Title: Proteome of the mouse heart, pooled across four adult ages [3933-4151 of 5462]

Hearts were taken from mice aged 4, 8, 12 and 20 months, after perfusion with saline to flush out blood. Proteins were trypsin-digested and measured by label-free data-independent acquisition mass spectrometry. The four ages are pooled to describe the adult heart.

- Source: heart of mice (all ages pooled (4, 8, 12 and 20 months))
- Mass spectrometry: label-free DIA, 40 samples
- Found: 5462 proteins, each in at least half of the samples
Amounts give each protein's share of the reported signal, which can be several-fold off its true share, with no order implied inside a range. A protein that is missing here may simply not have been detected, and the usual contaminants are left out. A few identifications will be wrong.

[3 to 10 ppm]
- Acp2 [P24638]
- Adcy9 [P51830]
- Agpat2 [Q8K3K7]
- Akap7 [Q7TN79]
- Akap8l [Q9R0L7]
- Aldh1a2 [Q62148]
- Alg9 [Q8VDI9]
- Amy2a5 [P00688]
- Ap1s1 [P61967]
- Arg1 [Q61176]
- Arhgef1 [Q61210]
- Arhgef6 [Q8K4I3]
- Atp13a1 [Q9EPE9]
- Atp23 [G3UW46]
- Atp2a3 [Q64518]
- Atp6v0a2 [P15920]
- Atrx [Q61687]
- Basp1 [Q91XV3]
- Borcs6 [Q9D6W8]
- Bsdc1 [Q80Y55]
- Ccdc134 [Q8C7V8]
- Ccdc57 [Q6PHN1]
- Ccdc9b [A3KGF9]
- Cd5l [Q9QWK4]
- Cd82 [P40237]
- Cdc20 [Q9JJ66]
- CEFIP [D3Z1D3]
- Cnih1 [O35372]
- Cnp [P16330]
- Cnpy3 [Q9DAU1]
- Coq8b [Q566J8]
- Cpn1 [Q9JJN5]
- Creb1 [Q01147]
- Crybg3 [A0A338P6N4]
- Cryzl2 [Q3UNZ8]
- Cuedc1 [Q8R3V6]
- Cybc1 [Q3TYS2]
- Dbh [Q64237]
- Dcxr [Q91X52]
- Ddx18 [Q8K363]
- Derl2 [Q8BNI4]
- Dnajc24 [Q91ZF0]
- Dpm1 [O70152]
- Dynlt1 [P51807]
- Dyrk1a/Dyrk1b [Q61214]
- Ednra [Q61614]
- Eif2s3y [Q9Z0N2]
- Elp1 [Q7TT37]
- Eny2 [Q9JIX0]
- Ephb3 [P54754]
- Eral1 [Q9CZU4]
- Exoc7 [O35250]
- Exosc9 [Q9JHI7]
- Extl2 [Q9ES89]
- F10 [O88947]
- Fam120c [Q8C3F2]
- Fam3c [Q91VU0]
- Fcgr2 [P08101]
- Fhod1 [Q6P9Q4]
- Fmnl3 [Q6ZPF4]
- Gabarap [Q9DCD6]
- Gapvd1 [Q6PAR5]
- Gbf1 [Q6DFZ1]
- Gga2 [Q6P5E6]
- Gltp [Q9JL62]
- Glyr1 [Q922P9]
- Gnb4 [P29387]
- Gnb5 [P62881]
- Gpc4 [P51655]
- Gpn1 [Q8VCE2]
- Grwd1 [Q810D6]
- Gsdmd [Q9D8T2]
- Gspt2 [Q149F3]
- Gstt3 [Q99L20]
- Gtf2b [P62915]
- H2bc21/H2bc26/H2bu2 [Q64524]
- Hbs1l [Q69ZS7]
- Heatr3 [Q8BQM4]
- Hectd3 [Q3U487]
- Ighv1-39 [A0A075B5V5]
- Ighv1-59 [A0A0A6YXE0]
- Ighv3-6 [P18531]
- Ighv5-9-1 [A0A0A6YVS4]
- Igkv13-84 [A0A140T8N3]
- Igkv2-109 [A0A075B5K6]
- Igkv3-12 [A0A140T8P0]
- Iglc2 [P01844]
- Ilkap [Q8R0F6]
- Iqcj-Schip1/Schip1 [A0A088MLT8]
- Irf2bpl [Q8K3X4]
- Irf3 [P70671]
- Jcad [Q5DTX6]
- Jchain [P01592]
- Kdelr1 [Q99JH8]
- Kiaa1671 [Q8BRV5]
- Kptn [Q8VCX6]
- Lgals3 [P16110]
- Lgals8 [Q9JL15]
- Lonp2 [Q9DBN5]
- Lpin1 [Q91ZP3]
- Lxn [P70202]
- Lypd8l [Q6YI28]
- Lyz2 [P08905]
- Man2a1 [P27046]
- Map7 [O88735]
- Mbp [P04370]
- Me2 [Q99KE1]
- Mfsd10 [Q9D2V8]
- Mgrn1 [Q9D074]
- Micall1 [Q8BGT6]
- Mknk1 [O08605]
- Mlf2 [Q99KX1]
- Mlx [O08609]
- Mms19 [Q9D071]
- Mndal [D0QMC3]
- Mocs3 [A2BDX3]
- Mpp1 [P70290]
- Mrc2 [Q64449]
- Mtrf1l [Q8BJU9]
- Muc5b [E9Q5I3]
- Myo1b [P46735]
- Myo5b [P21271]
- Necap2 [Q9D1J1]
- Nmnat1 [Q9EPA7]
- Npr2 [Q6VVW5]
- Nsdhl [Q9R1J0]
- Nsun2 [Q1HFZ0]
- Nt5e [Q61503]
- Ntn1 [O09118]
- P33monox [Q9DBN4]
- Pald1 [P70261]
- Papss1 [Q60967]
- Pcdhga9 [Q91XX9]
- Pde3a [Q9Z0X4]
- Pi4k2a [Q2TBE6]
- Pik3r1 [P26450]
- Pip4k2a [O70172]
- Pla2g15 [Q8VEB4]
- Plcb3 [P51432]
- Plod3 [Q9R0E1]
- Plpp1 [Q61469]
- Plrg1 [Q922V4]
- Poglut3 [G5E897]
- Polr2b [Q8CFI7]
- Ppp4c [P97470]
- Praf2 [Q9JIG8]
- Prkca [P20444]
- Prpf38b [Q80SY5]
- Prpf40a [Q9R1C7]
- Prrc2a [Q7TSC1]
- Ptk2 [P34152]
- Pvr [Q8K094]
- Pxk [Q8BX57]
- Qsox2 [Q3TMX7]
- Rabif [Q91X96]
- Rae1 [Q8C570]
- Ranbp10 [Q6VN19]
- Ranbp9 [P69566]
- Rangrf [Q9JIB0]
- Rap2a [Q80ZJ1]
- Rap2b [P61226]
- Rgs10 [Q9CQE5]
- Ripor1 [Q68FE6]
- Rnf126 [Q91YL2]
- Rnf13 [O54965]
- Rnmt [Q9D0L8]
- Rp2 [Q9EPK2]
- S100b [P50114]
- Saa4 [P31532]
- Samd4a [Q8CBY1]
- Sbk2 [P0C5K1]
- Scn4b [Q7M729]
- Sec24b [Q80ZX0]
- Selenos [Q9BCZ4]
- Sh2d4a [Q9D7V1]
- Siae [P70665]
- Slc25a35 [Q5SWT3]
- Smad4 [P97471]
- Smarce1 [O54941]
- Snx17 [Q8BVL3]
- Snx18 [Q91ZR2]
- Stab1 [Q8R4Y4]
- Stbd1 [Q8C7E7]
- Stim1 [P70302]
- Stmn1 [P54227]
- Supt5h [O55201]
- Taf15 [Q8BQ46]
- Tbc1d9b [Q5SVR0]
- Tdrkh [Q80VL1]
- Th [P24529]
- Tmcc1 [Q69ZZ6]
- Tmed3 [Q78IS1]
- Tmem19 [Q91W52]
- Tmem192 [Q9CXT7]
- Tom1l1 [Q923U0]
- Tpmt [O55060]
- Trafd1 [Q3UDK1]
- Trappc8 [A0A286YCX6]
- Trim36 [Q80WG7]
- Triobp [Q99KW3]
- Trip12 [G5E870]
- Trpv4 [Q9EPK8]
- Tspan2 [Q922J6]
- Uaca [Q8CGB3]
- Ube2g2 [P60605]
- Usp19 [Q3UJD6]
- Usp39 [Q3TIX9]
- Vcam1 [P29533]
- Vps13d [B1ART1]
- Vps33b [P59016]
- Wdr48 [Q8BH57]
- Wdr7 [Q920I9]
- Wipf3 [P0C7L0]
- Wipi2 [Q80W47]
- Zbtb20 [Q8K0L9]
- Zdhhc5 [Q8VDZ4]
- Zfyve21 [Q8VCM3]
- Znrd2 [P56873]
- Zw10 [O54692]